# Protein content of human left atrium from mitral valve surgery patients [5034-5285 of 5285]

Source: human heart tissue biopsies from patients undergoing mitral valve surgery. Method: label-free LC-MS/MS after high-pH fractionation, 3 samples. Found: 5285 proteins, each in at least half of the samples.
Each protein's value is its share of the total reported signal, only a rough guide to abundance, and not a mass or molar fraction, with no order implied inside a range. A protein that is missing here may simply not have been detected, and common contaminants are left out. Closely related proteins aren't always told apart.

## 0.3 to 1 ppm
* ATP-binding cassette sub-family A member 9 (ABCA9)
* abhydrolase domain containing 5 (ABHD5)
* Tyrosine-protein kinase ABL1 (ABL1)
* Acyl-CoA-binding domain-containing protein 6 (ACBD6)
* Adhesion G-protein coupled receptor D1 (ADGRD1)
* Actin filament-associated protein 1 (AFAP1)
* N(4)-(beta-N-acetylglucosaminyl)-L-asparaginase (AGA)
* Adenosylhomocysteinase 3 (AHCYL2)
* A-kinase anchor protein 8 (AKAP8)
* Alsin (ALS2)
* Amphiphysin (AMPH)
* Anaphase-promoting complex subunit 7 (ANAPC7)
* AP-5 complex subunit mu-1 (AP5M1)
* Apolipoprotein L3 (APOL3)
* Rho GTPase-activating protein 31 (ARHGAP31)
* Protein ARK2N (ARK2N)
* Copper-transporting ATPase 1 (ATP7A)
* BBSome complex member BBS1 (BBS1)
* Cholinesterase (BCHE)
* Biogenesis of lysosome-related organelles complex 1 subunit 1 (BLOC1S1)
* Biogenesis of lysosome-related organelles complex 1 subunit 4 (BLOC1S4)
* Bridge-like lipid transfer protein family member 3A (BLTP3A)
* Biorientation of chromosomes in cell division protein 1 (BOD1)
* Butyrophilin subfamily 2 member A1 (BTN2A1)
* Leydig cell tumor 10 kDa protein homolog (C19orf53)
* C2 domain-containing protein 5 (C2CD5)
* Coiled-coil domain-containing protein 134 (CCDC134)
* Cell division cycle protein 27 homolog (CDC27)
* Pre-mRNA-processing factor 17 (CDC40)
* Cdc42 effector protein 2 (CDC42EP2)
* Cdc42 effector protein 3 (CDC42EP3)
* Parafibromin (CDC73)
* Cyclin-dependent kinase 17 (CDK17)
* Choline/ethanolaminephosphotransferase 1 (CEPT1)
* Cilia- and flagella-associated protein 20 (CFAP20)
* Cilia- and flagella-associated protein 418 (CFAP418)
* Chromosome alignment-maintaining phosphoprotein 1 (CHAMP1)
* Inhibitor of nuclear factor kappa-B kinase subunit alpha (CHUK)
* Calsyntenin-1 (CLSTN1)
* CCR4-NOT transcription complex subunit 2 (CNOT2)
* CCR4-NOT transcription complex subunit 9 (CNOT9)
* Transcriptional repressor CTCF (CTCF)
* CBP80/20-dependent translation initiation factor (CTIF)
* Spliceosome-associated protein CWC27 homolog (CWC27)
* cytohesin 1 (CYTH1)
* Disco-interacting protein 2 homolog B (DIP2B)
* Dynein axonemal light chain 1 (DNAL1)
* Dedicator of cytokinesis protein 5 (DOCK5)
* 2-(3-amino-3-carboxypropyl)histidine synthase subunit 2 (DPH2)
* Dihydropyrimidinase-related protein 5 (DPYSL5)
* Dual specificity protein phosphatase 19 (DUSP19)
* EBNA1 binding protein 2 (EBNA1BP2)
* Eukaryotic elongation factor 2 kinase (EEF2K)
* Endonuclease/exonuclease/phosphatase family domain-containing protein 1 (EEPD1)
* Ribosomal RNA small subunit methyltransferase NEP1 (EMG1)
* Nucleoside diphosphate phosphatase ENTPD5 (ENTPD5)
* ERO1-like protein beta (ERO1B)
* Exosome complex component CSL4 (EXOSC1)
* Exosome complex component RRP42 (EXOSC7)
* Exostosin-like 3 (EXTL3)
* EYA transcriptional coactivator and phosphatase 4 (EYA4)
* Fatty-acid amide hydrolase 1 (FAAH)
* Protein FAM219B (FAM219B)
* Protein FAM221A (FAM221A)
* Fibulin-7 (FBLN7)
* F-box/LRR-repeat protein 18 (FBXL18)
* F-box/LRR-repeat protein 20 (FBXL20)
* F-box only protein 3 (FBXO3)
* F-box only protein 7 (FBXO7)
* Fibroblast growth factor 2 (FGF2)
* Secreted frizzled-related protein 3 (FRZB)
* GDP-fucose protein O-fucosyltransferase 4 (FUT11)
* Transcriptional repressor p66-alpha (GATAD2A)
* Lysosomal acid glucosylceramidase (GBA1)
* GRINL1A complex locus 1 (GCOM1)
* Platelet glycoprotein Ib alpha chain (GP1BA)
* Eukaryotic peptide chain release factor GTP-binding subunit ERF3B (GSPT2)
* Glutathione S-transferase Mu 5 (GSTM5)
* General transcription factor 3C polypeptide 3 (GTF3C3)
* General transcription factor 3C polypeptide 5 (GTF3C5)
* GTP-binding protein 4 (GTPBP4)
* Histone acetyltransferase type B catalytic subunit (HAT1)
* Host cell factor 2 (HCFC2)
* HCK proto-oncogene, Src family tyrosine kinase (HCK)
* HLA class I histocompatibility antigen, alpha chain F (HLA-F)
* Alpha-L-iduronidase (IDUA)
* Interleukin-6 receptor subunit beta (IL6ST)
* Insulin receptor substrate 1 (IRS1)
* Inositol 1,4,5-trisphosphate-gated calcium channel ITPR2 (ITPR2)
* Dyslexia-associated protein KIAA0319-like protein (KIAA0319L)
* Kelch-like protein 22 (KLHL22)
* Importin subunit alpha-1 (KPNA2)
* EKC/KEOPS complex subunit LAGE3 (LAGE3)
* Protein LBH (LBH)
* DNA ligase 3 (LIG3)
* Lysosomal acid lipase/cholesteryl ester hydrolase (LIPA)
* LIX1-like protein (LIX1L)
* G-protein coupled receptor-associated protein LMBRD2 (LMBRD2)
* Ligand of Numb protein X 2 (LNX2)
* Lysophosphatidylcholine acyltransferase 2 (LPCAT2)
* Phosphatidate phosphatase LPIN3 (LPIN3)
* Leucine-rich melanocyte differentiation-associated protein (LRMDA)
* Volume-regulated anion channel subunit LRRC8C (LRRC8C)
* Large subunit GTPase 1 homolog (LSG1)
* E3 ubiquitin-protein ligase listerin (LTN1)
* LysM and putative peptidoglycan-binding domain-containing protein 1 (LYSMD1)
* ADP-ribose glycohydrolase MACROD2 (MACROD2)
* Mitotic spindle assembly checkpoint protein MAD1 (MAD1L1)
* MAP kinase-activating death domain protein (MADD)
* E3 ubiquitin-protein transferase MAEA (MAEA)
* MAM domain-containing protein 2 (MAMDC2)
* Mitogen-activated protein kinase 12 (MAPK12)
* Mitogen-activated protein kinase 8 (MAPK8)
* Mediator of RNA polymerase II transcription subunit 4 (MED4)
* Mediator of RNA polymerase II transcription subunit 9 (MED9)
* Myocyte-specific enhancer factor 2D (MEF2D)
* Alpha-1,3-mannosyl-glycoprotein 2-beta-N-acetylglucosaminyltransferase (MGAT1)
* Mitoguardin 2 (MIGA2)
* Protein MON2 homolog (MON2)
* mRNA turnover protein 4 homolog (MRTO4)
* NEDD4-binding protein 1 (N4BP1)
* N-ethylmaleimide-sensitive factor attachment protein, beta (NAPB)
* RNA cytidine acetyltransferase (NAT10)
* Neuron navigator 1 (NAV1)
* Nibrin (NBN)
* Nuclear cap-binding protein subunit 1 (NCBP1)
* Neutrophil cytosol factor 1 (NCF1)
* Protein NEDD1 (NEDD1)
* NF-kappa-B inhibitor alpha (NFKBIA)
* Neuroguidin (NGDN)
* Ninjurin-1 (NINJ1)
* Carboxyl-terminal PDZ ligand of neuronal nitric oxide synthase protein (NOS1AP)
* Protein FAN (NSMAF)
* NudC domain-containing protein 1 (NUDCD1)
* Nucleoporin NUP188 (NUP188)
* Nuclear pore membrane glycoprotein 210 (NUP210)
* OCIA domain-containing protein 2 (OCIAD2)
* Poly(A) polymerase alpha (PAPOLA)
* Pappalysin-1 (PAPPA)
* Poly(ADP-ribose) glycohydrolase (PARG)
* Protein mono-ADP-ribosyltransferase PARP16 (PARP16)
* mRNA (2'-O-methyladenosine-N(6)-)-methyltransferase (PCIF1)
* PDZ domain-containing protein 8 (PDZD8)
* GPI-N-acetylgalactosamine transferase PGAP4 (PGAP4)
* Pyroglutamyl-peptidase 1 (PGPEP1)
* Polyhomeotic-like protein 2 (PHC2)
* phosphatidylinositol 4-kinase, catalytic, beta (PI4KB)
* Phosphatidylinositol 4-phosphate 5-kinase type-1 alpha (PIP5K1A)
* Tissue-type plasminogen activator (PLAT)
* Polyamine-modulated factor 1 (PMF1)
* Protein POF1B (POF1B)
* DNA-directed RNA polymerase II subunit RPB11-a (POLR2J/POLR2J3)
* DNA-directed RNA polymerase III subunit RPC1 (POLR3A)
* Nuclear envelope pore membrane protein POM 121C (POM121C)
* Protein O-linked-mannose beta-1,2-N-acetylglucosaminyltransferase 1 (POMGNT1)
* Protein phosphatase 1 regulatory subunit 3F (PPP1R3F)
* Neurabin-2 (PPP1R9B)
* Serine/threonine-protein phosphatase 4 regulatory subunit 2 (PPP4R2)
* Proline dehydrogenase 1, mitochondrial (PRODH)
* Vitamin K-dependent protein Z (PROZ)
* Receptor-type tyrosine-protein phosphatase gamma (PTPRG)
* Receptor-type tyrosine-protein phosphatase kappa (PTPRK)
* Pumilio homolog 1 (PUM1)
* Pumilio homolog 3 (PUM3)
* Periodic tryptophan protein 1 homolog (PWP1)
* pyrroline-5-carboxylate reductase-like (PYCR3)
* Glutaminyl-peptide cyclotransferase (QPCT)
* R3H and coiled-coil domain-containing protein 1 (R3HCC1)
* Ras-related protein Rab-32 (RAB32)
* RNA guanine-N7 methyltransferase activating subunit (RAMAC)
* Rap guanine nucleotide exchange factor 1 (RAPGEF1)
* Ras association domain-containing protein 2 (RASSF2)
* RNA-binding protein 12B (RBM12B)
* regulator of calcineurin 1 (RCAN1)
* Receptor expression-enhancing protein 6 (REEP6)
* ring finger protein 213 (RNF213)
* E3 ubiquitin-protein ligase RNF25 (RNF25)
* Ribosome biogenesis regulatory protein homolog (RRS1)
* Regulatory solute carrier protein family 1 member 1 (RSC1A1)
* Remodeling and spacing factor 1 (RSF1)
* Arginine/serine-rich coiled-coil protein 2 (RSRC2)
* Sterile alpha motif domain-containing protein 9-like (SAMD9L)
* Histone deacetylase complex subunit SAP130 (SAP130)
* Myotubularin-related protein 13 (SBF2)
* Protein SCAF11 (SCAF11)
* SR-related CTD-associated factor 8 (SCAF8)
* Scavenger receptor class A member 5 (SCARA5)
* Schwannomin-interacting protein 1 (SCHIP1/IQCJ-SCHIP1)
* SEC14-like protein 2 (SEC14L2)
* Sideroflexin-5 (SFXN5)
* SID1 transmembrane family member 2 (SIDT2)
* Solute carrier family 12 member 9 (SLC12A9)
* Mitochondrial S-adenosylmethionine carrier protein (SLC25A26)
* Mitochondrial nicotinamide adenine dinucleotide transporter SLC25A51 (SLC25A51)
* Zinc transporter ZIP10 (SLC39A10)
* SWI/SNF-related matrix-associated actin-dependent regulator of chromatin subfamily D member 3 (SMARCD3)
* Single-pass membrane and coiled-coil domain-containing protein 1 (SMCO1)
* Survival of motor neuron-related-splicing factor 30 (SMNDC1)
* SPARC-related modular calcium-binding protein 1 (SMOC1)
* Sorting nexin-33 (SNX33)
* Sorting nexin-7 (SNX7)
* spastin (SPAST)
* Serum response factor (SRF)
* AMSH-like protease (STAMBPL1)
* StAR-related lipid transfer protein 5 (STARD5)
* Serine/threonine-protein kinase STK11 (STK11)
* Rho GTPase-activating protein SYDE1 (SYDE1)
* TRAF family member-associated NF-kappa-B activator (TANK)
* Transmembrane anterior posterior transformation protein 1 homolog (TAPT1)
* TBC domain-containing protein kinase-like protein (TBCK)
* Transcription elongation factor A protein-like 4 (TCEAL4)
* tRNA (guanine(6)-N(2))-methyltransferase THUMP3 (THUMPD3)
* TLE family member 5 (TLE5)
* Transmembrane protein 214 (TMEM214)
* Transmembrane protein 223 (TMEM223)
* Mechanosensitive cation channel TMEM63B (TMEM63B)
* Transportin-3 (TNPO3)
* TraB domain-containing protein (TRABD)
* E3 ubiquitin-protein ligase TRIM56 (TRIM56)
* Tripartite motif-containing protein 72 (TRIM72)
* tRNA (guanine(27)-N(2))-dimethyltransferase (TRMT1L)
* tRNA (guanine(37)-N(1))-methyltransferase (TRMT5)
* TSC22 domain family protein 3 (TSC22D3)
* Tetraspanin-9 (TSPAN9)
* Testis-specific Y-encoded-like protein 1 (TSPYL1)
* Pre-rRNA-processing protein TSR2 homolog (TSR2)
* Ubiquitin-associated protein 1 (UBAP1)
* Ubiquitin-protein ligase E3B (UBE3B)
* vascular endothelial growth factor A (VEGFA)
* WW domain-binding protein 4 (WBP4)
* WD repeat-containing protein 18 (WDR18)
* Integrator complex assembly factor WDR73 (WDR73)
* Protein WWC3 (WWC3)
* DNA repair protein XRCC1 (XRCC1)
* Protein yippee-like 5 (YPEL5)
* Zinc finger CCCH domain-containing protein 7A (ZC3H7A)
* Zinc finger CCHC domain-containing protein 24 (ZCCHC24)
* AN1-type zinc finger protein 2B (ZFAND2B)
* E3 ubiquitin-protein ligase ZFP91 (ZFP91)
* Zinc fingers and homeoboxes protein 2 (ZHX2)
* E3 ubiquitin-protein ligase ZNRF2 (ZNRF2)

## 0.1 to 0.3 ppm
* Arf-GAP with SH3 domain, ANK repeat and PH domain-containing protein 3 (ASAP3)
* T-complex protein 1 subunit zeta-2 (CCT6B)
* Dimethyladenosine transferase (DIMT1)
* G protein pathway suppressor 2 (GPS2)
* GTP-binding protein 8 (GTPBP8)
* Glucoside xylosyltransferase 1 (GXYLT1)
* Leucine-rich repeat-containing protein 1 (LRRC1)
* Protein O-linked-mannose beta-1,4-N-acetylglucosaminyltransferase 2 (POMGNT2)
* Up-regulator of cell proliferation (URGCP)
* Serine/threonine-protein kinase VRK2 (VRK2)
* WD repeat-containing protein 81 (WDR81)